Title: Protein composition of afferent (pre-nodal) mesenteric lymph in healthy mice

Afferent lymph drains from the intestinal wall toward the mesenteric lymph nodes. It carries interstitial fluid, proteins filtered from blood and material released by gut tissues. It was collected by cannulation of lymphatic vessels upstream of the nodes in untreated mice, which served as controls in a study of dextran sulfate sodium (DSS) colitis.

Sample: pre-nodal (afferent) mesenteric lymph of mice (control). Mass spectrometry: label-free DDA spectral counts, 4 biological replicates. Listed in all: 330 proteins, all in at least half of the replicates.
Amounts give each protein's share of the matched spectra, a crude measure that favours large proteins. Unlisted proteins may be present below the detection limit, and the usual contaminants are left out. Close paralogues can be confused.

Gene name	Protein	Abundance (%)	Detected in
Alb	Serum albumin	25	4/4
Tf	Serotransferrin	8.1	4/4
Pzp	Pregnancy zone protein	4.8	4/4
C3	Complement C3	4.6	4/4
Mug1	Murinoglobulin-1	3.3	4/4
Serpina1d	Alpha-1-antitrypsin 1-4	3.2	4/4
Serpina3k	Serine protease inhibitor A3K	3.1	4/4
Hpx	Hemopexin	2.3	4/4
Gc	Vitamin D-binding protein	1.8	4/4
Ces1c	Carboxylesterase 1C	1.8	4/4
Plg	Plasminogen	1.7	4/4
Ahsg	Alpha-2-HS-glycoprotein	1.7	4/4
Cp	Ceruloplasmin	1.6	4/4
Apoa1	Apolipoprotein A-I	1.5	4/4
Kng1	Bradykinin	1.3	4/4
Serpina1b	Serpina1a protein	1.2	4/4
Serpinc1	Antithrombin-III	1	4/4
A1bg	Alpha-1B-glycoprotein	0.98	4/4
Ttr	Transthyretin	0.96	4/4
Serpina1a	Alpha-1-antitrypsin 1-1	0.88	4/4
Ighm	Immunoglobulin heavy constant mu	0.88	4/4
F2	Prothrombin	0.78	4/4
Q9D8L4	Ig-like domain-containing protein	0.7	4/4
C4b	Complement C4-B	0.65	4/4
Afm	Afamin	0.57	4/4
C5	Complement C5	0.55	4/4
Apoh	Beta-2-glycoprotein 1	0.52	4/4
Apob	Apolipoprotein B-100	0.52	4/4
Fgb	Fibrinogen beta chain	0.5	4/4
Serpinf2	Alpha-2-antiplasmin	0.48	4/4
P03987	Ig gamma-3 chain C region	0.46	4/4
Fn1	Fibronectin	0.46	4/4
Cfi	Complement factor I	0.46	4/4
Itih2	Inter-alpha-trypsin inhibitor heavy chain H2	0.45	4/4
Clu	Clusterin	0.44	4/4
Fga	Fibrinogen alpha chain	0.43	4/4
Hrg	Histidine-rich glycoprotein	0.39	4/4
Serpina6	Corticosteroid-binding globulin	0.37	4/4
Orm1	Alpha-1-acid glycoprotein	0.37	4/4
Vtn	Vitronectin	0.35	4/4
Apoc3	Apolipoprotein C-III	0.33	4/4
Fetub	Uncharacterized protein	0.32	4/4
Fgg	Fibrinogen gamma chain	0.31	4/4
Cfd	Complement factor D	0.31	4/4
Klkb1	Plasma kallikrein	0.31	4/4
Apoe	Apolipoprotein E	0.29	4/4
Serping1	Plasma protease C1 inhibitor	0.28	4/4
Serpina1e	Alpha-1-antitrypsin 1-5	0.25	4/4
Cpn2	Carboxypeptidase N subunit 2	0.25	4/4
P4hb	Protein disulfide-isomerase	0.25	4/4
Mup1	Major urinary protein 1	0.24	4/4
Iglv2	LOC207685 protein	0.24	4/4
Gpld1	Phosphatidylinositol-glycan-specific phospholipase D	0.24	4/4
Actg1	Actin, cytoplasmic 2	0.23	4/4
Il1rap	Interleukin-1 receptor accessory protein	0.23	4/4
Itih3	Inter-alpha-trypsin inhibitor heavy chain H3	0.22	4/4
Ambp	Protein AMBP	0.22	4/4
Egfr	Epidermal growth factor receptor	0.22	4/4
Hba-a1	Alpha globin 1	0.21	4/4
Azgp1	Zinc-alpha-2-glycoprotein	0.21	4/4
Mttp	Microsomal triglyceride transfer protein large subunit	0.21	4/4
F12	Coagulation factor XII	0.2	4/4
Qsox1	Sulfhydryl oxidase 1	0.2	4/4
Jchain	Immunoglobulin J chain	0.2	4/4
C8b	Complement component C8 beta chain	0.19	4/4
Serpind1	Heparin cofactor 2	0.18	4/4
H2-Q10	H-2 class I histocompatibility antigen, Q10 alpha chain	0.18	4/4
Pon1	Serum paraoxonase/arylesterase 1	0.17	4/4
Gpx3	Glutathione peroxidase 3	0.16	4/4
Serpina3n	Serine protease inhibitor A3N	0.15	4/4
Rbp4	Retinol-binding protein 4	0.15	4/4
Gsn	Gelsolin	0.15	4/4
Apoa2	Apolipoprotein A-II	0.15	4/4
Iglc2	Ig lambda-2 chain C region	0.14	4/4
Igfals	Insulin-like growth factor-binding protein complex acid labile subunit	0.14	4/4
B2m	Beta-2-microglobulin	0.13	4/4
Igkv5-39	Immunoglobulin kappa variable 5-39	0.13	4/4
Ces2e	Pyrethroid hydrolase Ces2e	0.13	4/4
Lrg1	Leucine-rich HEV glycoprotein	0.13	4/4
C8a	Complement component C8 alpha chain	0.13	4/4
Lum	Lumican	0.12	4/4
Lifr	Leukemia inhibitory factor receptor	0.12	4/4
Ighv1-69	Immunoglobulin heavy variable 1-69	0.11	4/4
Amy2a5	Pancreatic alpha-amylase 2a5	0.11	4/4
Cpn1	Carboxypeptidase N catalytic chain	0.11	4/4
C7	Complement component C7	0.11	4/4
Agt	Angiotensin 1-10	0.11	4/4
P01654	Ig kappa chain V-III region PC 2880/PC 1229	0.11	4/4
Ighv1-18	Immunoglobulin heavy variable V1-18	0.11	4/4
F10	Coagulation factor X	0.11	4/4
Igkv5-43	Immunoglobulin kappa chain variable 5-43	0.11	4/4
Adipoq	Adiponectin	0.1	4/4
Kng2	Kininogen 2	0.1	4/4
Ighv1-76	Immunoglobulin heavy variable 1-76	0.1	4/4
Ca3	Carbonic anhydrase 3	0.1	4/4
Igkv8-30	ENSMUSG00000076577 protein	0.1	4/4
F13b	Coagulation factor XIII B chain	0.099	4/4
Saa4	Serum amyloid A-4 protein	0.098	4/4
C8g	Complement component C8 gamma chain	0.098	4/4
C6	Complement component C6	0.095	4/4
Hgfac	Hepatocyte growth factor activator serine protease	0.095	4/4
Ces2c	Acylcarnitine hydrolase	0.093	4/4
Cpb2	Carboxypeptidase B2	0.093	4/4
Nucb1	Nucleobindin-1	0.089	4/4
Pglyrp2	N-acetylmuramoyl-L-alanine amidase	0.089	4/4
Heph	Hephaestin	0.084	4/4
C9	Complement component C9	0.084	4/4
Cd5l	CD5 antigen-like	0.084	4/4
Selenop	Selenoprotein P	0.083	4/4
Igh	Igh protein	0.076	4/4
Serpinf1	Pigment epithelium-derived factor	0.073	4/4
Lcat	Phosphatidylcholine-sterol acyltransferase	0.073	4/4
Ces1b	Carboxylic ester hydrolase	0.07	4/4
Igkv6-13	Immunoglobulin kappa variable 6-13	0.07	4/4
Cfh	Complement factor H	0.067	4/4
Mgam	Maltase-glucoamylase	0.065	4/4
Igkv5-48	Immunoglobulin kappa variable 5-48	0.064	4/4
C1s1	Complement C1s-1 subcomponent	0.063	4/4
Igkv6-17	Immunoglobulin kappa variable 6-17	0.063	4/4
Tgfbi	Transforming growth factor-beta-induced protein ig-h3	0.06	4/4
Ighv1-82	Immunoglobulin heavy variable 1-82	0.06	4/4
VH186.2-D-J-C	VH186.2-D-J-C mu protein	0.058	4/4
AI182371	Expressed sequence AI182371	0.058	4/4
Ighg	Ighg protein	0.056	4/4
Crp	C-reactive protein	0.053	4/4
Serpina3m	Serine protease inhibitor A3M	0.053	4/4
Tcn2	Transcobalamin-2	0.053	4/4
Ckm	Creatine kinase M-type	0.051	4/4
Ighv1-39	Immunoglobulin heavy variable 1-39	0.051	4/4
Apoc1	Apolipoprotein C-I	0.05	4/4
Ighv10-3	Immunoglobulin heavy variable V10-3	0.046	4/4
Efemp1	EGF-containing fibulin-like extracellular matrix protein 1	0.046	4/4
Ighv9-3	Immunoglobulin heavy variable V9-3	0.046	4/4
Igkv19-93	Immunoglobulin kappa chain variable 19-93	0.046	4/4
Igkv6-15	Immunoglobulin kappa variable 6-15	0.046	4/4
Cfp	Properdin	0.046	4/4
Apom	Apolipoprotein M	0.046	4/4
Igkv9-124	Immunoglobulin kappa chain variable 9-124	0.046	4/4
Hp	Haptoglobin	0.044	4/4
Itih4	Inter alpha-trypsin inhibitor, heavy chain 4	0.044	4/4
Mup20	Major urinary protein 20	0.043	4/4
Apoc2	Apolipoprotein C-II	0.042	4/4
A2MY50	Anti-acid phosphatase variable light chain 11	0.041	4/4
Ighv1-47	Immunoglobulin heavy variable 1-47	0.041	4/4
Ighv1-11	Immunoglobulin heavy variable V1-11	0.04	4/4
Cdh1	Cadherin-1	0.04	4/4
Mup3	Major urinary protein 3	0.039	4/4
F13a1	Coagulation factor XIII A chain	0.039	4/4
Cfhr2	BC026782 protein	0.039	4/4
Igkv16-104	Immunoglobulin kappa variable 16-104	0.039	4/4
C4bpa	C4b-binding protein	0.039	4/4
Serpina10	Protein Z-dependent protease inhibitor	0.037	4/4
Igkv4-58	Immunoglobulin kappa variable 4-58	0.037	4/4
Ctrb1	Chymotrypsinogen B	0.036	4/4
Csf1r	Macrophage colony-stimulating factor 1 receptor	0.036	4/4
Actb	Uncharacterized protein	0.035	4/4
Serpina7	Thyroxine-binding globulin	0.035	4/4
Ctsb	Cathepsin B	0.035	4/4
Masp2	Mannan-binding lectin serine protease 2	0.034	4/4
Proc	Vitamin K-dependent protein C	0.034	4/4
Igkv2-137	Immunoglobulin kappa chain variable 2-137	0.034	4/4
Itih1	Inter-alpha-trypsin inhibitor heavy chain H1	0.033	4/4
Igkv4-68	Immunoglobulin kappa variable 4-68	0.033	4/4
Igkv1-110	Immunoglobulin kappa variable 1-110	0.032	4/4
Cela1	Chymotrypsin-like elastase family member 1	0.032	4/4
Ecm1	Extracellular matrix protein 1	0.032	4/4
Serpina1c	Alpha-1-antitrypsin 1-3	0.032	4/4
Q7TS98	Anti-colorectal carcinoma light chain	0.032	4/4
Igkv17-127	Immunoglobulin kappa variable 17-127	0.032	4/4
Cst3	Cystatin-C	0.032	4/4
Ighv9-4	MRP5	0.032	4/4
Cdh17	Cadherin-17	0.03	4/4
Pltp	Phospholipid transfer protein	0.03	4/4
Pigr	Polymeric immunoglobulin receptor	0.03	4/4
C1ra	Complement subcomponent C1r	0.03	4/4
Mbl1	Mannose-binding protein A	0.03	4/4
Sparcl1	SPARC-like protein 1	0.028	4/4
Ighv1-78	Immunoglobulin heavy variable 1-78	0.028	4/4
Igh-VJ558	Igh protein	0.028	4/4
Cela2a	Chymotrypsin-like elastase family member 2A	0.028	4/4
Tmpo	Lamina-associated polypeptide 2, isoforms beta/delta/epsilon/gamma	0.025	4/4
Aldoa	Fructose-bisphosphate aldolase	0.025	4/4
Dsg2	Desmoglein-2	0.025	4/4
Tpi1	Triosephosphate isomerase	0.025	4/4
Ifnar2	Ifnar2 protein	0.023	4/4
Igkv6-20	Immunoglobulin kappa variable 6-20	0.023	4/4
Ighv1-22	Immunoglobulin heavy variable 1-22	0.023	4/4
Pros1	Vitamin K-dependent protein S	0.023	4/4
Gapdh	Glyceraldehyde-3-phosphate dehydrogenase	0.023	4/4
C1qa	Complement C1q subcomponent subunit A	0.023	4/4
Mdh1	Malate dehydrogenase, cytoplasmic	0.023	4/4
Igkv4-91	Immunoglobulin kappa chain variable 4-91	0.023	4/4
Dnase1	Deoxyribonuclease-1	0.023	4/4
Plec	Plectin 10	0.021	3/4
C1qc	Complement C1q subcomponent subunit C	0.021	4/4
A0A2S0DFH6	Anti-HIV fusion peptide monocolonal anitbody light chain vFP1.01	0.021	4/4
Mbl2	Mannose-binding protein C	0.021	4/4
Igkv8-28	Immunoglobulin kappa variable 8-28	0.021	4/4
Ighv1-19	Immunoglobulin heavy variable V1-19	0.021	4/4
Fbln1	Fibulin-1	0.021	4/4
Cfhr4	Complement factor H-related 4	0.021	4/4
Igkv8-24	Immunoglobulin kappa chain variable 8-24	0.021	4/4
Btd	Biotinidase	0.019	4/4
Igkv4-53	Immunoglobulin kappa variable 4-53	0.019	4/4
Igkv8-27	Immunoglobulin kappa chain variable 8-27	0.019	4/4
Apcs	Serum amyloid P-component	0.019	4/4
Ltf	Lactotransferrin	0.018	4/4
Ighv1-12	Immunoglobulin heavy variable V1-12	0.018	4/4
Ighv4-1	Immunoglobulin heavy variable 4-1	0.018	4/4
Igkv6-14	Immunoglobulin kappa variable 6-14	0.018	4/4
Igk	Igk protein	0.018	4/4
Amy1	Alpha-amylase 1	0.018	4/4
Igkv4-63	Immunoglobulin kappa variable 4-63	0.016	4/4
Pkm	Pyruvate kinase PKM	0.016	4/4
C1qb	Complement C1q subcomponent subunit B	0.016	4/4
Igfbp3	Insulin-like growth factor-binding protein 3	0.016	4/4
Golm1	Golgi membrane protein 1	0.016	4/4
Igkv8-19	Immunoglobulin kappa variable 8-19	0.016	4/4
Masp1	Mannan-binding lectin serine protease 1	0.016	4/4
Pi16	Peptidase inhibitor 16	0.016	4/4
Fam3d	Protein FAM3D	0.014	4/4
Hspa8	Heat shock cognate 71 kDa protein	0.014	4/4
Ighv1-56	Immunoglobulin heavy variable 1-56	0.014	4/4
Lcp1	Plastin-2	0.014	4/4
Igkv12-38	Immunoglobulin kappa chain variable 12-38	0.014	4/4
Ighv1-54	Immunoglobulin heavy variable V1-54	0.014	4/4
Proz	Vitamin K-dependent protein Z	0.014	4/4
Apon	Apolipoprotein N	0.014	4/4
Pfn1	Profilin-1	0.014	4/4
Man1a1	Mannosyl-oligosaccharide 1,2-alpha-mannosidase IA	0.014	4/4
K7TR29	IgA heavy chain variable region	0.014	4/4
Sod1	Superoxide dismutase [Cu-Zn]	0.014	4/4
U5LP42	Anti-H5N1 hemagglutinin monoclonal anitbody H5M9 heavy chain	0.012	4/4
A2m	Alpha-2-macroglobulin-P	0.012	4/4
Ca2	Carbonic anhydrase 2	0.012	4/4
A0A0M4KM70	Monoclonal 11D8 anti-human butyrylcholinesterase (BChE) heavy chain	0.012	4/4
Prap1	Proline-rich acidic protein 1	0.012	4/4
Igkv9-129	Immunoglobulin kappa variable 9-129	0.012	3/4
Sod3	Extracellular superoxide dismutase [Cu-Zn]	0.011	4/4
Cfhr1	Complement factor H-related 1	0.011	3/4
Fabp4	Fatty acid-binding protein, adipocyte	0.011	4/4
A2NU19	VH coding region	0.011	4/4
Ctsz	Cathepsin Z	0.011	4/4
Lgals1	Galectin-1	0.011	4/4
A0A0M3KL49	Fab4201 heavy chain	0.011	4/4
Bche	Carboxylic ester hydrolase	0.011	3/4
Psap	Prosaposin	0.011	4/4
X5J5S0	IgA heavy chain VDJ region	0.0093	4/4
Cpq	Carboxypeptidase Q	0.0093	4/4
Ighv5-16	Immunoglobulin heavy variable 5-16	0.0093	4/4
Habp2	Factor VII-activating protease	0.0093	4/4
Crip1	Cysteine-rich protein 1	0.0093	4/4
Slc4a1	Anion exchange protein	0.0092	4/4
Nipbl	Nipped-B-like protein	0.0092	4/4
P01679	Ig kappa chain V-VI region J539	0.0092	4/4
Pebp1	Phosphatidylethanolamine-binding protein 1	0.0092	3/4
Igkv12-44	Immunoglobulin kappa variable 12-44	0.0092	4/4
Ces2a	Pyrethroid hydrolase Ces2a	0.0092	3/4
Spint1	Kunitz-type protease inhibitor 1	0.0091	4/4
Gstp1	Glutathione S-transferase P 1	0.0091	4/4
Scgb1a1	Uteroglobin	0.0091	4/4
Ace	Angiotensin-converting enzyme	0.0091	3/4
Ighv1-42	Immunoglobulin heavy variable V1-42	0.0091	4/4
I6L9E1	Ig-like domain-containing protein	0.0091	4/4
Pgk1	Phosphoglycerate kinase 1	0.0091	4/4
Txn	Thioredoxin	0.0091	4/4
Myh11	Myosin-11	0.0091	4/4
1300017J02Rik	Transferrin-like domain-containing protein	0.0091	4/4
Gm20390	Nucleoside diphosphate kinase	0.0091	3/4
Myh7	Myosin, heavy polypeptide 7, cardiac muscle, beta	0.0091	3/4
Ighv1-20	Immunoglobulin heavy variable V1-20	0.0091	3/4
Procr	Endothelial protein C receptor	0.007	3/4
Ighv1-37	Immunoglobulin heavy variable 1-37	0.007	3/4
Apod	Apolipoprotein D	0.007	4/4
Myh8	Myosin, heavy polypeptide 8, skeletal muscle, perinatal	0.0069	4/4
Gpi	Glucose-6-phosphate isomerase	0.0069	2/4
Ighv1-62	IgA heavy chain VDJ region	0.0069	3/4
F9	Coagulation factor IX	0.0069	3/4
Gstm1	Glutathione S-transferase Mu 1	0.0069	3/4
Thbs4	Thrombospondin-4	0.0069	4/4
Canx	Calnexin	0.0069	3/4
X5J4U2	IgG1 heavy chain VDJ region	0.0069	4/4
C2	Complement C2	0.0069	4/4
Prg4	Proteoglycan 4	0.0069	4/4
Tmsb4x	Thymosin beta-4	0.0069	4/4
Mst1	Uncharacterized protein	0.0069	4/4
A0A097PUH2	Anti-dectin-1 15E2 heavy chain	0.0069	3/4
Albfm1	Albumin superfamily member 1	0.0069	4/4
I6L991	Ig-like domain-containing protein	0.0069	3/4
Ighv8-12	Immunoglobulin heavy variable V8-12	0.0068	3/4
H2-Q4	H2-gs10 protein	0.0068	3/4
VH7183-DSP2-JH3-CH1	VH7183-DSP2-JH3-CH1 protein	0.0068	3/4
Reg3g	Regenerating islet-derived protein 3-gamma	0.0068	4/4
Clec3b	Tetranectin	0.0068	2/4
Chga	Chromogranin-A	0.0046	4/4
Spp2	Secreted phosphoprotein 24	0.0046	3/4
Ctrl	Peptidase S1 domain-containing protein	0.0046	4/4
Ighv6-6	Immunoglobulin heavy variable 6-6	0.0046	4/4
Fcn1	Ficolin-1	0.0046	4/4
Trpm6	Transient receptor potential cation channel subfamily M member 6	0.0046	3/4
Igkv8-16	Immunoglobulin kappa variable 8-16	0.0046	4/4
Ighv2-5	Immunoglobulin heavy variable 2-5	0.0046	4/4
Surf6	Surfeit locus protein 6	0.0046	3/4
Park7	Parkinson disease protein 7 homolog	0.0046	4/4
Hspa5	Endoplasmic reticulum chaperone BiP	0.0046	4/4
LC	MAb 110 light chain	0.0046	4/4
A0A2S0DFG6	Anti-HIV fusion peptide monocolonal anitbody heavy chain vFP2.01	0.0046	3/4
App	Amyloid-beta precursor protein	0.0046	4/4
Mylk	Myosin light chain kinase, smooth muscle	0.0046	4/4
Tpm3	Tpm3 protein	0.0046	4/4
Reg3b	Regenerating islet-derived protein 3-beta	0.0046	3/4
Myh2	Myosin-2	0.0046	3/4
A0A2S0DFG5	Anti-HIV fusion peptide monocolonal anitbody heavy chain vFP7.04	0.0046	3/4
Macf1	Microtubule-actin cross-linking factor 1	0.0046	3/4
Pgam2	Phosphoglycerate mutase 2	0.0046	3/4
Prdx1	Peroxiredoxin-1	0.0046	3/4
Ighv13-2	Immunoglobulin heavy variable 13-2	0.0046	3/4
F5	Coagulation factor V	0.0046	3/4
Igf1	Insulin-like growth factor I	0.0046	3/4
Tkt	Transketolase	0.0023	2/4
Slc1a5	Neutral amino acid transporter B(0)	0.0023	2/4
Numa1	Nuclear mitotic apparatus protein 1	0.0023	2/4
Ttn	Titin	0.0023	2/4
Akr1b1	Aldo-keto reductase family 1 member B1	0.0023	2/4
K7T9N8	IgA heavy chain variable region	0.0023	2/4
Calr	Calreticulin	0.0023	2/4
Vcam1	Vascular cell adhesion protein 1	0.0023	2/4
Postn	Periostin	0.0023	2/4
Ppia	Peptidyl-prolyl cis-trans isomerase A	0.0023	2/4
Myh6	Myosin, heavy polypeptide 6, cardiac muscle, alpha	0.0023	2/4

The most abundant proteins are the same as in blood plasma: serum albumin, serotransferrin, complement C3, protease inhibitors such as pregnancy zone protein, murinoglobulin-1 and alpha-1-antitrypsin isoforms, and apolipoproteins. This reflects how much lymph is made of fluid filtered from plasma. Immunoglobulin chains, including IgM heavy constant mu, are also prominent.